Homo sapiens PPT2, Lysosomal thioesterase PPT2 [Q9UMR5]

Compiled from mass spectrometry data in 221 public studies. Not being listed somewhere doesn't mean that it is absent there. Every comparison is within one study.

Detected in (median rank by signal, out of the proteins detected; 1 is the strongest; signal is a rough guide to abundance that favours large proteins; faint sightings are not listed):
aqueous humor | no. 560 of 1500 (2 studies, 500 to 610)
urine | no. 830 of 2100 (6 studies, 560 to 1400)
melanoma cells | no. 1600 of 7400 (1 study)
endothelial colony forming cells | no. 1700 of 8300 (1 study)
induced neurons | no. 1800 of 7600 (3 studies, 1000 to 5900)
stratum corneum | no. 1500 of 3500 (1 study)
MO3.13 cells | no. 1400 of 3200 (1 study)
NCI-H660 cells | no. 2500 of 9500 (1 study)
BE(2)-C cells | no. 2300 of 7400 (1 study)
Huh7 cells (Homo sapiens with Poliovirus) | no. 1200 of 1800 (1 study)
WM239A cells | no. 2400 of 7200 (1 study)
cardiac organoids | no. 2300 of 6600 (1 study)
induced hepatocytes | no. 2200 of 5900 (1 study)
A375R cells | no. 2200 of 5600 (1 study)
cardiac fibroblasts | no. 1800 of 3900 (1 study)
SK-MEL-28 cells | no. 2500 of 7000 (2 studies, 2200 to 2700)
293T cells | no. 2600 of 7600 (1 study)
MelJuSo cells | no. 2500 of 6700 (1 study)
germinal vesicle oocytes | no. 2300 of 6000 (1 study)
neural progenitor cells | no. 2700 of 7500 (2 studies, 2300 to 3000)
blood outgrowth endothelial cells | no. 2800 of 8300 (1 study)
Flp-In 293 cells | no. 2700 of 7700 (1 study)
293T cells (Homo sapiens with Severe acute respiratory syndrome coronavirus 2) | no. 2700 of 7600 (1 study)
MEG-01 cells | no. 2800 of 7400 (1 study)
neural stem cells | no. 3000 of 8400 (2 studies, 2700 to 3400)
HEK293 Flp-In cells | no. 3100 of 8400 (1 study)
K562 cells | no. 2900 of 7100 (11 studies, middle half 2400 to 3100)
Huh7 cells (Homo sapiens with Severe acute respiratory syndrome coronavirus 2) | no. 2600 of 5900 (2 studies, 2400 to 2800)
stem cell-derived islets | no. 2400 of 4700 (1 study)
NCI-H2030 cells | no. 2600 of 5600 (2 studies, 2200 to 3000)
2-cell embryo | no. 2700 of 6100 (1 study)
LN-229 cells | no. 1900 of 2900 (1 study)
aortic endothelial cells | no. 3300 of 8600 (1 study)
cardiac endothelial cells | no. 3300 of 8400 (1 study)
hESC-derived organoids | no. 3100 of 7200 (1 study)
liver endothelial cells | no. 3400 of 8400 (1 study)
HEK293T cells | no. 3000 of 6400 (15 studies, middle half 2800 to 3400)
MIA PaCa-2 cells | no. 3400 of 8600 (1 study)
kidney endothelial cells | no. 3400 of 8500 (1 study)
iPSC-derived cardiomyocytes | no. 3000 of 6500 (3 studies, 2900 to 3100)
brain endothelial cells | no. 3500 of 8500 (1 study)
trophectoderm-like cells | no. 3500 of 8600 (1 study)
SK-N-BE(2) cells | no. 3300 of 7600 (1 study)
fibroblasts | no. 3300 of 7600 (1 study)
22Rv1 cells | no. 2700 of 5100 (1 study)
T-REx-293 cells | no. 3600 of 8900 (1 study)
lung endothelial cells | no. 3600 of 8500 (1 study)
pheochromocytoma cells | no. 2400 of 3600 (1 study)
A375 cells | no. 3500 of 7400 (6 studies, 2500 to 6200)
iPSC-derived neurons | no. 3400 of 6900 (5 studies, 930 to 5000)
iPSC-derived podocytes | no. 2400 of 3400 (1 study)
blastocyst | no. 3100 of 5800 (1 study)
Huh7 cells | no. 3700 of 8200 (5 studies, 2400 to 6900)
HepG2 cells | no. 3600 of 7700 (11 studies, middle half 3200 to 4400)
iPSC-derived endothelial cells | no. 3400 of 6700 (1 study)
HAP1 cells | no. 3500 of 7400 (6 studies, 1300 to 4300)
MDA-MB-231 cells | no. 3800 of 8300 (4 studies, 2700 to 6700)
AC16 cells | no. 3400 of 6500 (2 studies, 2600 to 4100)
induced pluripotent stem cells | no. 3800 of 7700 (6 studies, 3000 to 6600)
cerebral organoids | no. 3400 of 6100 (1 study)
HUVEC | no. 3700 of 7300 (2 studies, 3300 to 4100)
HEK293 cells | no. 3700 of 7200 (19 studies, middle half 3000 to 4400)
astrocytes (Homo sapiens with Severe acute respiratory syndrome coronavirus 2) | no. 3200 of 5600 (1 study)
astrocytes (Homo sapiens with Human immunodeficiency virus 1 with Severe acute respiratory syndrome coronavirus 2) | no. 3200 of 5600 (1 study)
MOLM-13 cells | no. 3500 of 6600 (2 studies, 1500 to 5500)
RH36 cells | no. 2800 of 4300 (1 study)
coronary artery endothelial cells | no. 3000 of 4800 (2 studies, 2800 to 3300)
NT2-D1 cells | no. 3100 of 4800 (1 study)
glioblastoma cells | no. 3700 of 6700 (2 studies, 2100 to 5200)
SW1463 cells | no. 4200 of 8600 (1 study)
umbilical vein endothelial cells | no. 3500 of 6200 (2 studies, 2800 to 4300)
SK-N-BE(2)-C cells | no. 3100 of 4700 (1 study)
SH-SY5Y cells | no. 3900 of 7500 (7 studies, 2000 to 6600)
QBI-293 cells | no. 3800 of 7000 (1 study)
astrocytes | no. 3400 of 5600 (1 study)
patient-derived tumoroids | no. 3800 of 6600 (1 study)
A2780 cells | no. 4000 of 7600 (2 studies, 3300 to 4700)
OV231 cells | no. 4000 of 7200 (1 study)
MCF-7 cells | no. 4200 of 7700 (4 studies, 3800 to 4800)
Ramos cells | no. 4000 of 6800 (1 study)
osteosarcoma cells | no. 4000 of 7100 (1 study)
cervical squamous cell carcinoma cells | no. 3800 of 6300 (1 study)
Caco-2 cells | no. 3700 of 5800 (2 studies, 2900 to 4500)
A673 cells | no. 3900 of 6300 (1 study)
SK-MEL-2 cells | no. 4000 of 6600 (1 study)
MRC-5 cells | no. 3800 of 5900 (1 study)
lentoid bodies | no. 4600 of 8700 (1 study)
Jurkat cells | no. 4300 of 7500 (3 studies, 3100 to 4900)
SK-MEL-147 cells | no. 4500 of 8000 (1 study)
SW480 cells | no. 4400 of 7500 (2 studies, 3100 to 5800)
Ewing sarcoma cells | no. 4400 of 7300 (1 study)
PC-3 cells | no. 4900 of 9000 (1 study)
KYSE-270 cells | no. 4700 of 8300 (1 study)
LPS141 cells | no. 4700 of 8200 (1 study)
MRC-5 cells (Homo sapiens with Simian adenovirus Y25 with Severe acute respiratory syndrome coronavirus 2) | no. 4000 of 5900 (1 study)
cultured adipocytes | no. 4000 of 6000 (1 study)
NCI-H292 cells | no. 4000 of 6000 (1 study)
Caco-2 cells (Homo sapiens with Severe acute respiratory syndrome coronavirus 2) | no. 4500 of 7400 (1 study)
osteoblasts | no. 4400 of 7100 (1 study)
NCI-H1975 cells | no. 4700 of 7900 (1 study)
iPSC-derived astrocytes | no. 4400 of 6900 (3 studies, 4300 to 4700)
MDA-MB-468 cells | no. 5500 of 11000 (1 study)
HT-1080 cells | no. 4900 of 8500 (2 studies, 4600 to 5300)
Huh7 cells (Homo sapiens with MERS coronavirus) | no. 4400 of 6900 (1 study)
articular chondrocytes | no. 4600 of 7200 (1 study)
giant cell tumor of bone cells | no. 4600 of 7000 (1 study)
SW620 cells | no. 4700 of 7300 (2 studies, 3900 to 5500)
A549 cells | no. 5000 of 8200 (2 studies, 4300 to 5700)
skin organoid epidermis | no. 4800 of 7100 (1 study)
embryonic stem cells | no. 4900 of 7300 (2 studies, 3600 to 6300)
RKO cells | no. 4900 of 7300 (1 study)
PANC-1 cells | no. 5300 of 8400 (1 study)
U2OS cells | no. 5100 of 7700 (2 studies, 5000 to 5200)
placenta barrier model | no. 4800 of 7000 (1 study)
RD cells | no. 5100 of 7700 (2 studies, 3200 to 7000)
bone marrow mesenchymal stem cells | no. 4900 of 7100 (1 study)
Calu-3 cells (Homo sapiens with Severe acute respiratory syndrome coronavirus 2) | no. 5000 of 7400 (1 study)
HT-29 cells | no. 5700 of 9400 (2 studies, 5300 to 6200)
Calu-3 cells | no. 5100 of 7400 (1 study)
LNCaP cells | no. 5800 of 8800 (1 study)
D283 Med cells | no. 6200 of 9600 (1 study)
LS180 cells | no. 6600 of 11000 (1 study)
embryoid bodies | no. 6400 of 9500 (1 study)
prostate cancer cells | no. 6500 of 9600 (1 study)
HCT116 cells | no. 7600 of 11000 (1 study)

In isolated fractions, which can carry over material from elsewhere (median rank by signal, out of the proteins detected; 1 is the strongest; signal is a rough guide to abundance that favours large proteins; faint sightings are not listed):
HEK293T cells, lysosomes | no. 170 of 2700 (1 study)
urine, extracellular vesicles | no. 470 of 2700 (3 studies, 140 to 730)
A549 cells, late endosomes (Homo sapiens with Influenza A virus) | no. 870 of 7200 (1 study)
K562 cells, mitochondria insoluble fraction | no. 550 of 2700 (1 study)
RKO cells, culture medium | no. 560 of 2200 (1 study)
HEK293F cells, microsomes | no. 840 of 3500 (1 study)
HEK293T cells, REEP5-positive ER membrane vesicles | no. 890 of 3700 (1 study)
K562 cells, mitochondria | no. 900 of 3100 (1 study)
SK-N-BE(2)-C cells, plasma membrane | no. 1300 of 4900 (1 study)
NBL-S cells, plasma membrane | no. 1400 of 4800 (1 study)

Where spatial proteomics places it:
lysosome | U2OS cells, Flp-In 293 cells, HEK293 cells

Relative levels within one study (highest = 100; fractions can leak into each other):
bone cancer cell lines 100, skin cancer cell lines 74, soft tissue cancer cell lines 68, biliary tract cancer cell lines 66, down to prostate cancer cell lines 25
SK-MEL-3 cells 100, SH-4 cells 63, RPMI-7951 cells 45, A375 cells 34, down to SK-MEL-1 cells 20
RPMI-8402 cells 100, SUP-B15 cells 90, MOLT-13 cells 90, DND-41 cells 88, down to KOPN-8 cells 27
HuH-6 cells 100, SNU-182 cells 26, Huh7 cells 22, PH5CH hepatocytes 21, down to HLE cells 3
NCI-H2030 cells 100, SK-MEL-2 cells 41, Jurkat cells 29, SK-MEL-147 cells 28, down to A431 cells 7
Huh-6 cells 100, SNU-182 cells 26, Huh7 cells 22, PH5CH cells 21, down to HLE cells 3
fractions of neural stem cells: cytosol 100, whole 85, nucleus 31
K562 cells 100, MOLM-16 cells 95, NOMO-1 cells 41
fractions of HEK293T cells: REEP5-positive ER membrane vesicles 100, microsomes 32, whole 17

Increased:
human A375 melanoma cells; gemcitabine (20 nM, 24 h) vs untreated: 1.6-fold (n=3)
human ASC/TERT1 adipose-derived mesenchymal stem cells carrying an empty vector; osteogenic induction for 14 days vs growth medium (day 0), mock control cells: 1.7-fold (n=3)
human Daoy medulloblastoma cells; LIN28B siRNA vs non-targeting control siRNA: 1.6-fold (n=3)
embryoid bodies differentiated from human H9 embryonic stem cells vs human H9 embryonic stem cells; embryoid body differentiation vs undifferentiated stem cells: 1.4-fold (n=3)
human HCC827 lung adenocarcinoma cells; gefitinib-resistant HCC827/GR vs parental HCC827: 1.7-fold (n=3)
human HCT116 cells with auxin-inducible degron-tagged UPF1; auxin-induced UPF1 depletion (12 h) vs DMSO: 1.8-fold (n=3)
human HCT116 cells with auxin-inducible degron-tagged UPF1; auxin-induced UPF1 depletion (15 h) vs DMSO: 1.6-fold (n=5)
human HCT116 cells with auxin-inducible degron-tagged UPF1; auxin-induced UPF1 depletion (18 h) vs DMSO: 1.6-fold (n=5)
human HCT116 cells with auxin-inducible degron-tagged UPF1; auxin-induced UPF1 depletion (24 h) vs DMSO: 1.8-fold (n=4)
human Flp-In T-REx HEK293 cells inducibly expressing V5-FLAG-tagged GCase or empty vector; E326K GCase overexpression vs empty vector: 1.3-fold (n=2)
human Flp-In T-REx HEK293 cells inducibly expressing V5-FLAG-tagged GCase or empty vector; L444P GCase overexpression vs empty vector: 1.4-fold (n=2)
human HEK293 wild-type cells; hypoxia (1% O2, 1 week) vs normoxia (21% O2): 1.5-fold (n=3)
human HEK293T cells; chronic heat stress 39 °C for 4 days vs 37 °C, wild type: 1.6-fold (n=3)
human HEK293T cells; ATP5PD knockout vs wild type: 2.5-fold (n=3)
human HEK293T cells; 10-fold excess cysteine vs complete medium (24 h): 1.5-fold (n=4)
human HEK293T cells; MG132 vs DMSO in complete medium: 2.7-fold (n=4)
human HEK293T cells; MG132 vs DMSO in cysteine-free medium: 2.9-fold (n=4)
human HMC3 microglial cells; Torin2 (24 h) vs DMSO: 2.8-fold (n=3)
human HT29 colorectal cancer cells; PHD2 and GSTP1 double knockout vs control: 1.5-fold (n=3)
serum-free conditioned medium of human HTB94 chondrosarcoma cells; ADAM15 siRNA knockdown vs non-targeting control siRNA: 1.9-fold (n=3)
induced hepatocytes differentiated from human iPSCs in culture vs human induced pluripotent stem cells; induced hepatocytes vs iPSCs, both control: 2.7-fold (n=5)
H9 human embryonic stem cells differentiating into induced neurons by NGN2 induction; day 4 vs day 0 of neuronal differentiation: 1.6-fold (n=2)
H9 human embryonic stem cells differentiating into induced neurons by NGN2 induction; day 6 vs day 0 of neuronal differentiation: 1.6-fold (n=2)
H9 human embryonic stem cells differentiating into induced neurons by NGN2 induction; day 8 vs day 0 of neuronal differentiation: 2.1-fold (n=2)
H9 human embryonic stem cells differentiating into induced neurons by NGN2 induction; day 10 vs day 0 of neuronal differentiation: 2.5-fold (n=2)
H9 human embryonic stem cells differentiating into induced neurons by NGN2 induction; day 12 vs day 0 of neuronal differentiation: 2.1-fold (n=2)
human iPSC-derived cells carrying doxycycline-inducible NGN2, cultured feeder-free; day 7 of neuronal induction vs undifferentiated iPSCs: 3.5-fold (n=3)
human iPSC-derived cells carrying doxycycline-inducible NGN2, cultured feeder-free; day 14 of neuronal induction vs undifferentiated iPSCs: 2.9-fold (n=3)
human induced pluripotent stem cells differentiated into keratinocytes in culture; day 17 of differentiation vs day 0: 1.8-fold (n=5)
human KOLF2.1J iPSCs differentiated into neurons in culture; day 3 of neuronal differentiation vs undifferentiated iPSCs: 2.2-fold (n=5)
human KOLF2.1J iPSCs differentiated into neurons in culture; day 7 of neuronal differentiation vs undifferentiated iPSCs: 2.3-fold (n=5)
human KOLF2.1J iPSCs differentiated into neurons in culture; day 10 of neuronal differentiation vs undifferentiated iPSCs: 2.6-fold (n=5)
human KOLF2.1J iPSCs differentiated into neurons in culture; day 14 of neuronal differentiation vs undifferentiated iPSCs: 2.4-fold (n=5)
human KOLF2.1J iPSCs differentiated into neurons in culture; day 21 of neuronal differentiation vs undifferentiated iPSCs: 1.9-fold (n=5)
human Ff-I01 iPSCs differentiated into hepatocyte-like cells in 2D culture; day 4 of differentiation vs day 0 iPSCs: 1.7-fold (n=2)
human Ff-I01 iPSCs differentiated into hepatocyte-like cells in 2D culture; day 7 of differentiation vs day 0 iPSCs: 2-fold (n=3)
human Ff-I01 iPSCs differentiated into hepatocyte-like cells in 2D culture; day 9 of differentiation vs day 0 iPSCs: 3.5-fold (n=3)
human Ff-I01 iPSCs differentiated into hepatocyte-like cells in 2D culture; day 11 of differentiation vs day 0 iPSCs: 4.2-fold (n=3); this study has 3 more such comparisons
human pancreatic ductal adenocarcinoma cells; sotorasib (3 days) vs DMSO: 1.8-fold (n=3)
human pancreatic ductal adenocarcinoma cells; sotorasib (5 days) vs DMSO: 1.7-fold (n=3)
human RD-ES Ewing sarcoma cells with doxycycline-inducible EWSR1-FLI1 shRNA; doxycycline-induced EWSR1-FLI1 knockdown vs untreated: 2.2-fold (n=3)
human SH-SY5Y neuroblastoma cells; differentiated vs undifferentiated, wild type: 1.7-fold (n=3)
human SK-N-BE2 neuroblastoma cells expressing Cas9; MPP8 knockout vs non-targeting control: quantified only in MPP8 knockout (n=3)

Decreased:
BRAF-inhibitor-resistant human A375R melanoma cells selected with PLX4032; CR-1-31-B (10 nM, 36 h) vs DMSO: 1.8-fold (n=4)
primary human coronary artery endothelial cells cultured for 7 days; 1% O2 vs 20% O2 for 7 days: quantified only in 20% O2 (n=5)
human neural stem cells differentiated in culture for 14 days vs human neural stem cells in culture; 14 days of differentiation (PBS) vs undifferentiated: 1.6-fold (n=3)
lysosomes purified from human HEK293T cells; LYSET knockout vs wild type: 19-fold (n=3)
hepatic progenitor cells (day 9 of differentiation) derived from human embryonic stem cells; HNF4A DNA-binding domain deletion vs wild type, at day 9: 1.7-fold (n=4)
human induced pluripotent stem cells differentiated into keratinocytes in culture; passage 0 vs day 17 of differentiation: 3.2-fold (n=5)
lysosomes isolated by Lyso-IP from human K562 CRISPRi cells (total lysosomal extract); ATP6V1E1 knockdown vs non-targeting control: 3.8-fold (n=3)
human K562 cells; 10-fold excess cysteine vs complete medium (24 h): 1.7-fold (n=4)
human MCF7 breast cancer cells; long-term estrogen deprivation vs parental regular medium: 1.7-fold (n=3)
human MDA-MB-231 breast cancer cells; palbociclib (7 days) vs DMSO, in serum-containing medium: 1.7-fold (n=2)
human MDA-MB-231 breast cancer cells; palbociclib (7 days) vs DMSO, serum-free medium for the last 24 h: 1.4-fold (n=3)
serum-free culture medium of human MDA-MB-231 breast cancer cells; palbociclib (7 days) vs DMSO: 1.9-fold (n=3)
human pancreatic ductal adenocarcinoma cells; JWJ-01-306 (3 days) vs DMSO: 1.5-fold (n=3)
pancreatic cells differentiated in vitro from human embryonic stem cell line HUES8; day 59 duct-like organoids vs day 13 pancreatic progenitors: 1.4-fold (n=3)
human PC3 cells; compound T (48 h) vs DMSO: 2-fold (n=3)
human ReNcell neural stem cells differentiated into neurons; day 8 vs day 0 of neuronal induction, 2D culture: 1.9-fold (n=2)
human ReNcell neural stem cells differentiated into neurons; day 18 vs day 0 of neuronal induction, 2D culture: 1.4-fold (n=2)
human ReNcell neural stem cells differentiated into neurons; day 8 vs day 0 of neuronal induction, 3D culture: 2.1-fold (n=2)
human ReNcell neural stem cells differentiated into neurons; day 18 vs day 0 of neuronal induction, 3D culture: 2.2-fold (n=2)

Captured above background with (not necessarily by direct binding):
lysosome immunoprecipitations from human 293T cells expressing tagged TMEM192; TMEM192-3xHA vs TMEM192-2xFLAG IP, in parental cells: quantified only in PAR HA LysoIP (n=4)
lysosome immunoprecipitations from human 293T cells expressing tagged TMEM192; TMEM192-3xHA vs TMEM192-2xFLAG IP, in TECPR2 mutant cells: quantified only in MUT HA LysoIP (n=4)
anti-myc pull-downs from human HEK293T cells; EMC1-myc (Bpa variants) pull-down vs empty vector control: quantified only in EMC1-myc Bpa (n=4)

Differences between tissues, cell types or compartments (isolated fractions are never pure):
Homo sapiens A549 cells; late vs early endosomes, infected without amphotericin B: 5.6-fold higher (n=3)
Homo sapiens HEK293F cells; nuclear fraction vs cytoplasmic fraction: quantified only in cytoplasm input (n=4)
human HEK293T cells expressing cleavable epitope-tagged REEP5; microsomes vs cell lysate: 1.8-fold higher (n=3)
Homo sapiens; HLE cells vs PH5CH hepatocytes: 6.2-fold lower (n=3)
human neural stem cells; nucleus vs whole cell input: 2.5-fold lower (n=4)
human neural stem cells; nucleus vs cytosol: 3-fold lower (n=4)